**Serpin domain-containing protein (SERPING1), Felis catus**

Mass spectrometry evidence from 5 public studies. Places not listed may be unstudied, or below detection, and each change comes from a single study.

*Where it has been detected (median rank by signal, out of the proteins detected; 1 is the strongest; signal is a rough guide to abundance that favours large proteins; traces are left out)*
- blood serum: no. 76 of 860 (2 studies, 34 to 120)
- renal medulla: no. 540 of 2400 (1 study)
- connective tissue: no. 540 of 1800 (1 study)
- renal cortex: no. 1100 of 2600 (1 study)
- oocytes: no. 2100 of 3200 (1 study)